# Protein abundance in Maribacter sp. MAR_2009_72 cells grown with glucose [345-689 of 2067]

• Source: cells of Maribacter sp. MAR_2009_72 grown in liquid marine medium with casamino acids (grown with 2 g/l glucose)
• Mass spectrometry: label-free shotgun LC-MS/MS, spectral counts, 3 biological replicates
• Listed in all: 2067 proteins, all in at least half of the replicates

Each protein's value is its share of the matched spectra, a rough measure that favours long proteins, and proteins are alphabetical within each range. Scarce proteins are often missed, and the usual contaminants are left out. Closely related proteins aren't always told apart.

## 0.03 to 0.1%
Gene or accession	Protein
WP_027064819.1	50S ribosomal protein L14
WP_027065813.1	integration host factor subunit beta
WP_027066022.1	rod shape-determining protein
WP_058102627.1	ATP phosphoribosyltransferase
WP_058104316.1	30S ribosomal protein S17
WP_058106043.1	30S ribosomal protein S15
WP_079512565.1	50S ribosomal protein L28
WP_089258500.1	succinate dehydrogenase/fumarate reductase iron-sulfur subunit
WP_089258526.1	thiamine-phosphate kinase
WP_089258540.1	Fe-S cluster assembly protein SufD
WP_089258613.1	enoyl-CoA hydratase/isomerase family protein
WP_089258671.1	YicC family protein
WP_089258774.1	arginine decarboxylase
WP_089258776.1	agmatinase
WP_089258778.1	deoxyhypusine synthase family protein
WP_089258911.1	class 1 fructose-bisphosphatase
WP_089259085.1	thioredoxin
WP_089259091.1	30S ribosomal protein S16
WP_089259248.1	amidohydrolase family protein
WP_089259294.1	50S ribosomal protein L13
WP_089259361.1	efflux RND transporter periplasmic adaptor subunit
WP_089259369.1	type IX secretion system membrane protein PorP/SprF
WP_089259386.1	ATP-dependent Clp protease ATP-binding subunit ClpX
WP_089259396.1	OmpH family outer membrane protein
WP_089259397.1	OmpH family outer membrane protein
WP_089259436.1	23S rRNA (guanosine(2251)-2'-O)-methyltransferase RlmB
WP_089259448.1	30S ribosomal protein S19
WP_089259449.1	50S ribosomal protein L22
WP_089259451.1	50S ribosomal protein L16
WP_089259458.1	50S ribosomal protein L18
WP_089259461.1	50S ribosomal protein L15
WP_089259462.1	preprotein translocase subunit SecY
WP_089259463.1	30S ribosomal protein S13
WP_089259467.1	glutamine-hydrolyzing carbamoyl-phosphate synthase small subunit
WP_089259520.1	hypothetical protein
WP_089259539.1	translational GTPase TypA
WP_089259540.1	SDR family oxidoreductase
WP_089259646.1	SDR family oxidoreductase
WP_089259683.1	molecular chaperone DnaJ
WP_089259687.1	sigma-54-dependent Fis family transcriptional regulator
WP_089259692.1	peptidylprolyl isomerase
WP_089259703.1	transcription antitermination factor NusB
WP_089259706.1	Gfo/Idh/MocA family oxidoreductase
WP_089259792.1	DUF4197 domain-containing protein
WP_089259805.1	aspartate carbamoyltransferase catalytic subunit
WP_089259841.1	ATP-dependent Clp protease ATP-binding subunit
WP_089260086.1	acyl-CoA dehydrogenase family protein
WP_089260122.1	glucose-6-phosphate dehydrogenase
WP_089260160.1	30S ribosomal protein S6
WP_089260171.1	50S ribosomal protein L19
WP_089260200.1	outer membrane protein assembly factor BamD
WP_089260234.1	ATP-binding cassette domain-containing protein
WP_089260246.1	3-methyl-2-oxobutanoate hydroxymethyltransferase
WP_089260378.1	PspA/IM30 family protein
WP_089260470.1	elongation factor P
WP_089260472.1	bifunctional UDP-3-O-[3-hydroxymyristoyl] N-acetylglucosamine deacetylase/3-hydroxyacyl-ACP dehydratase
WP_089260547.1	DUF4290 domain-containing protein
WP_089260596.1	chromosomal replication initiator protein DnaA
WP_089260648.1	HlyD family efflux transporter periplasmic adaptor subunit
WP_089260665.1	co-chaperone GroES
WP_089260698.1	purine-nucleoside phosphorylase
WP_089260886.1	transcription elongation factor GreA
WP_089260916.1	ribonuclease E/G
WP_089260936.1	glycogen/starch synthase
WP_089260967.1	TraR/DksA C4-type zinc finger protein
WP_089261017.1	protein BatD
WP_089261345.1	3-isopropylmalate dehydratase small subunit
WP_089261357.1	acetolactate synthase small subunit
WP_089261615.1	outer membrane lipoprotein carrier protein LolA
WP_089261770.1	ParA family protein
WP_089261938.1	translation initiation factor IF-3
WP_089261940.1	50S ribosomal protein L20
WP_089261974.1	ribonucleoside-diphosphate reductase subunit alpha
WP_089261976.1	ribonucleotide-diphosphate reductase subunit beta
WP_089262180.1	nucleoid-associated protein
WP_089262192.1	excinuclease ABC subunit UvrB
WP_089262253.1	Na(+)-translocating NADH-quinone reductase subunit C
WP_089262279.1	bifunctional demethylmenaquinone methyltransferase/2-methoxy-6-polyprenyl-1,4-benzoquinol methylase UbiE
WP_089262294.1	sigma-70 family RNA polymerase sigma factor
WP_089262322.1	cell division protein FtsA
WP_089262424.1	phosphoadenosine phosphosulfate reductase familyprotein
WP_089262461.1	inorganic diphosphatase
WP_089262479.1	acetyl-CoA carboxylase carboxyltransferase subunit beta
WP_089262694.1	DUF4136 domain-containing protein
WP_089262957.1	50S ribosomal protein L10
WP_089262964.1	transcription termination/antitermination factorNusG
WP_089263019.1	PASTA domain-containing protein
WP_089263087.1	FAD-dependent monooxygenase
WP_089263294.1	type IX secretion system outer membrane channel protein PorV
WP_089263310.1	DUF389 domain-containing protein
WP_089263340.1	ATP-dependent Clp protease proteolytic subunit
WP_143815210.1	hypothetical protein
WP_144800194.1	6-phosphofructokinase
WP_144800197.1	N-acetylmuramoyl-L-alanine amidase
WP_144800205.1	glycosyltransferase family 4 protein
WP_144800207.1	NAD-dependent epimerase/dehydratase family protein
WP_144800214.1	hypothetical protein
WP_144800217.1	hypothetical protein
WP_144800221.1	GDP-L-fucose synthase
WP_144800224.1	hypothetical protein
WP_144800227.1	nucleotide sugar dehydrogenase
WP_144800230.1	polysaccharide biosynthesis protein
WP_144800236.1	phosphoribosylaminoimidazolesuccinocarboxamide synthase
WP_144800243.1	histidine kinase
WP_144800249.1	aminopeptidase P family protein
WP_144800251.1	acyl-CoA carboxylase subunit beta
WP_144800255.1	TonB-dependent receptor
WP_144800257.1	alpha-E domain-containing protein
WP_144800264.1	S9 family peptidase
WP_144800265.1	GTP cyclohydrolase
WP_144800272.1	excinuclease ABC subunit UvrA
WP_144800277.1	amidohydrolase family protein
WP_144800287.1	type I restriction endonuclease subunit R
WP_144800311.1	ankyrin repeat domain-containing protein
WP_144800327.1	DNA translocase FtsK
WP_144800364.1	hypothetical protein
WP_144800367.1	UvrD-helicase domain-containing protein
WP_144800376.1	excinuclease ABC subunit UvrA
WP_144800417.1	PLP-dependent transferase
WP_144800418.1	bacillithiol biosynthesis deacetylase BshB1
WP_144800422.1	acylhydrolase
WP_144800423.1	carboxypeptidase
WP_144800435.1	DUF937 domain-containing protein
WP_144800438.1	redox-regulated ATPase YchF
WP_144800446.1	3-dehydroquinate synthase
WP_144800451.1	PglZ domain-containing protein
WP_144800453.1	UDP-3-O-(3-hydroxymyristoyl)glucosamine N-acyltransferase
WP_144800454.1	3-oxoacyl-[acyl-carrier-protein] reductase
WP_144800460.1	bifunctional histidinol-phosphatase/imidazoleglycerol-phosphate dehydratase HisB
WP_144800463.1	1-(5-phosphoribosyl)-5-[(5- phosphoribosylamino)methylideneamino]imidazole-4- carboxamide isomerase
WP_144800489.1	membrane dipeptidase
WP_144800499.1	SDR family oxidoreductase
WP_144800500.1	1,4-dihydroxy-2-naphthoyl-CoA synthase
WP_144800521.1	sorbosone dehydrogenase family protein
WP_144800529.1	hypothetical protein
WP_144800580.1	type II toxin-antitoxin system RnlA family toxin
WP_144800616.1	chorismate synthase
WP_144800618.1	FAD-binding oxidoreductase
WP_144800632.1	hypothetical protein
WP_144800651.1	hypothetical protein
WP_144800653.1	PorP/SprF family type IX secretion system membrane protein
WP_144800672.1	NAD-dependent DNA ligase LigA
WP_144800705.1	DEAD/DEAH box helicase
WP_144800706.1	alpha-amylase
WP_144800714.1	carboxyl-terminal protease
WP_144800722.1	6-phosphogluconolactonase
WP_144800742.1	methyltransferase domain-containing protein
WP_144800748.1	acetyl-CoA C-acyltransferase
WP_144800755.1	M1 family metallopeptidase
WP_144800758.1	ThuA domain-containing protein
WP_144800775.1	superoxide dismutase family protein
WP_144800777.1	anti-sigma factor
WP_144800864.1	DUF4981 domain-containing protein
WP_144800877.1	cytochrome-c oxidase, cbb3-type subunit I
WP_144800887.1	vanadium-dependent haloperoxidase
WP_144800889.1	universal stress protein
WP_144800949.1	MoxR family ATPase
WP_144801026.1	SusC/RagA family TonB-linked outer membrane protein
WP_144801074.1	xanthine dehydrogenase family protein molybdopterin-binding subunit
WP_144801086.1	CusA/CzcA family heavy metal efflux RND transporter
WP_144801183.1	NACHT domain-containing protein
WP_144801303.1	threonine synthase
WP_144801305.1	glycine cleavage system aminomethyltransferase GcvT
WP_144801334.1	metabolite traffic protein EboE
WP_144801340.1	TatD family hydrolase
WP_144801342.1	EboA domain-containing protein
WP_144801377.1	DUF4968 domain-containing protein
WP_144801421.1	pirin family protein
WP_144801430.1	DUF1080 domain-containing protein
WP_144801434.1	tRNA 2-thiouridine(34) synthase MnmA
WP_144801504.1	DUF885 domain-containing protein
WP_144801552.1	50S ribosomal protein L7/L12
WP_144801574.1	NAD(P)H-dependent oxidoreductase
WP_144801579.1	anthranilate phosphoribosyltransferase
WP_144801588.1	tryptophan synthase subunit beta
WP_144801608.1	peroxide stress protein YaaA
WP_144801622.1	PAS domain-containing protein
WP_144801625.1	M14 family metallopeptidase
WP_144801639.1	phosphatidylserine decarboxylase family protein
WP_144801730.1	kynureninase
WP_144801749.1	hypothetical protein
WP_144801830.1	efflux RND transporter periplasmic adaptor subunit
WP_144801851.1	UDP-N-acetylmuramoyl-L-alanyl-D-glutamate--2, 6-diaminopimelate ligase
WP_144801891.1	3-phosphoshikimate 1-carboxyvinyltransferase
WP_144801903.1	DUF3857 domain-containing transglutaminase family protein
WP_144801912.1	OmpA family protein
WP_144801935.1	methionine synthase
WP_144802033.1	mannose-1-phosphate guanylyltransferase
WP_144802041.1	M28 family peptidase
WP_144802052.1	UDP-N-acetylmuramoyl-tripeptide--D-alanyl-D- alanine ligase
WP_144802114.1	glutamate-1-semialdehyde 2,1-aminomutase
WP_144802136.1	LemA family protein
WP_144802169.1	AMP-binding protein
WP_144802244.1	PAS domain-containing sensor histidine kinase
WP_144802268.1	glycoside hydrolase family 3 protein
WP_144802377.1	ABC-F family ATP-binding cassette domain-containing protein
WP_144802383.1	gliding motility protein GldN
WP_144802388.1	formimidoylglutamase
WP_144802688.1	argininosuccinate lyase
WP_144802696.1	rRNA pseudouridine synthase
WP_144802713.1	glycerophosphodiester phosphodiesterase
WP_144802718.1	glycoside hydrolase family 65 protein
WP_144802724.1	LacI family DNA-binding transcriptional regulator
WP_144802731.1	RagB/SusD family nutrient uptake outer membrane protein
WP_144802740.1	vanadium-dependent haloperoxidase
WP_144802749.1	metallophosphoesterase
WP_144802797.1	Mrp/NBP35 family ATP-binding protein
WP_144802990.1	hypothetical protein
WP_144803054.1	DUF4270 domain-containing protein
WP_144803063.1	esterase
WP_144803137.1	cystathionine gamma-synthase
WP_144803180.1	glycerol-3-phosphate dehydrogenase/oxidase
WP_144803213.1	SPFH domain-containing protein
WP_144803216.1	carbohydrate kinase
WP_144803219.1	alpha amylase
WP_144803256.1	phenylalanine--tRNA ligase subunit alpha
WP_144803272.1	efflux RND transporter permease subunit
WP_144803275.1	TolC family protein
WP_144803327.1	DUF262 domain-containing protein
WP_144803371.1	enoyl-CoA hydratase/isomerase family protein
WP_144803424.1	large conductance mechanosensitive channel protein MscL
WP_144803562.1	hypothetical protein
WP_144803613.1	outer membrane beta-barrel protein
WP_144803616.1	TonB-dependent receptor
WP_144803631.1	S41 family peptidase
WP_144803651.1	tRNA uridine-5-carboxymethylaminomethyl(34) synthesis enzyme MnmG
WP_144803657.1	glutamate--tRNA ligase
WP_144803686.1	DUF4837 family protein
WP_144803692.1	hypothetical protein
WP_144803694.1	hypothetical protein
WP_144803698.1	glucose-1-phosphate thymidylyltransferase RfbA
WP_144803700.1	dTDP-4-dehydrorhamnose 3,5-epimerase
WP_144803701.1	dTDP-4-dehydrorhamnose reductase
WP_144803703.1	class II fructose-bisphosphate aldolase
WP_144803709.1	phosphocholine cytidylyltransferase family protein
WP_144803726.1	SDR family oxidoreductase
WP_144803742.1	SusD/RagB family nutrient-binding outer membranelipoprotein
WP_144803764.1	hypothetical protein
WP_144803768.1	F0F1 ATP synthase subunit B
WP_144803791.1	tryptophan--tRNA ligase
WP_144803832.1	M28 family peptidase
WP_144803836.1	exodeoxyribonuclease III
WP_144803848.1	N-acyl homoserine lactonase family protein
WP_144803850.1	Fe-S cluster assembly ATPase SufC
WP_144803858.1	DUF3078 domain-containing protein
WP_144803860.1	
WP_144803912.1	HlyC/CorC family transporter
WP_144803914.1	porphobilinogen synthase
WP_144803921.1	uroporphyrinogen decarboxylase
WP_144803922.1	hydroxymethylbilane synthase
WP_144803933.1	glycosyl hydrolase
WP_144803937.1	hypothetical protein
WP_144803964.1	gluconate 2-dehydrogenase subunit 3 family protein
WP_144803982.1	inorganic phosphate transporter
WP_144803999.1	efflux RND transporter permease subunit
WP_144804022.1	TonB-dependent receptor
WP_144804064.1	hypothetical protein
WP_144804094.1	30S ribosomal protein S6--L-glutamate ligase
WP_144804124.1	sugar phosphate isomerase/epimerase
WP_144804149.1	RNA-binding transcriptional accessory protein
WP_144804160.1	AhpC/TSA family protein
WP_144804168.1	transcription-repair coupling factor
WP_144804206.1	hypothetical protein
WP_144804210.1	NINE protein
WP_144804251.1	ribose-phosphate pyrophosphokinase
WP_144804430.1	dipeptidase
WP_144804469.1	DegT/DnrJ/EryC1/StrS family aminotransferase
WP_144804485.1	RNA polymerase factor sigma-54
WP_144804489.1	MMPL family transporter
WP_144804491.1	UMP kinase
WP_144804493.1	peptidase M61
WP_144804506.1	thrombospondin type 3 repeat-containing protein
WP_144804515.1	DUF2723 domain-containing protein
WP_144804520.1	c-type cytochrome
WP_144804530.1	cytochrome c oxidase subunit II
WP_144804532.1	cbb3-type cytochrome c oxidase subunit I
WP_144804539.1	acyl-CoA dehydrogenase family protein
WP_144804553.1	cytochrome c oxidase subunit 3
WP_144804566.1	TolC family protein
WP_144804573.1	NifU family protein
WP_144804580.1	ACP S-malonyltransferase
WP_144804586.1	OmpA family protein
WP_144804634.1	M3 family metallopeptidase
WP_144804678.1	hypothetical protein
WP_144804682.1	hypothetical protein
WP_144804686.1	hypothetical protein
WP_144804699.1	glycogen/starch synthase
WP_144804717.1	arginine--tRNA ligase
WP_144804769.1	UDP-N-acetylglucosamine 2-epimerase (non-hydrolyzing)
WP_144804840.1	family 78 glycoside hydrolase catalytic domain
WP_144804849.1	thrombospondin type 3 repeat-containing protein
WP_144804851.1	type IX secretion system membrane protein PorP/SprF
WP_144804878.1	PHP domain-containing protein
WP_144804881.1	3-deoxy-8-phosphooctulonate synthase
WP_144804887.1	ROK family protein
WP_144804909.1	DUF1611 domain-containing protein
WP_144804935.1	amidohydrolase
WP_144804937.1	DUF2911 domain-containing protein
WP_144804960.1	cysteine--tRNA ligase
WP_144804964.1	outer membrane protein transport protein
WP_144804968.1	proline--tRNA ligase
WP_144804984.1	triose-phosphate isomerase
WP_144805020.1	glycoside hydrolase family 88 protein
WP_144805062.1	oxidoreductase
WP_144805080.1	phosphoribosylformylglycinamidine cyclo-ligase
WP_144805084.1	orotidine-5'-phosphate decarboxylase
WP_144805096.1	alpha/beta hydrolase
WP_144805130.1	polyphosphate kinase 2 family protein
WP_144805132.1	M20/M25/M40 family metallo-hydrolase
WP_144805158.1	hypothetical protein
WP_144805173.1	type IX secretion system membrane protein PorP/SprF
WP_144805181.1	M20/M25/M40 family metallo-hydrolase
WP_144805207.1	2,3,4,5-tetrahydropyridine-2,6-dicarboxylate N-succinyltransferase
WP_144805213.1	peptide deformylase
WP_144805257.1	Gfo/Idh/MocA family oxidoreductase
WP_144805277.1	amidohydrolase family protein
WP_144805321.1	peptidylprolyl isomerase
WP_144805323.1	MoxR family ATPase
WP_144805339.1	glycoside hydrolase family 88 protein
WP_144805344.1	PAS domain-containing sensor histidine kinase
WP_144805380.1	PorT family protein
WP_144805410.1	23S rRNA (uracil(1939)-C(5))-methyltransferase RlmD
WP_144805412.1	ornithine--oxo-acid transaminase
WP_144805422.1	M23 family metallopeptidase
WP_144805424.1	ribonuclease Y
WP_144805446.1	bifunctional (p)ppGpp synthetase/guanosine-3',5'-bis(diphosphate) 3'-pyrophosphohydrolase
WP_144805476.1	DHH family phosphoesterase
WP_144805484.1	tetratricopeptide repeat protein
WP_144805502.1	ParB/RepB/Spo0J family partition protein
WP_144805504.1	acetate--CoA ligase
WP_144805542.1	M1 family metallopeptidase
WP_144805545.1	methionyl-tRNA formyltransferase
WP_144805547.1	cytochrome c biogenesis protein CcsA
WP_144805561.1	dehydrogenase
WP_144805581.1	endonuclease/exonuclease/phosphatase family protein
WP_144805587.1	alkaline phosphatase family protein
WP_144805601.1	gliding motility lipoprotein GldB
WP_144805631.1	4-hydroxythreonine-4-phosphate dehydrogenase PdxA
WP_144805644.1	RIP metalloprotease RseP
WP_144805672.1	TonB-dependent receptor
WP_144805685.1	OmpA family protein
WP_144805691.1	tetratricopeptide repeat protein
WP_179213139.1	50S ribosomal protein L24
WP_186435546.1	CocE/NonD family hydrolase
WP_186435612.1	TonB-dependent receptor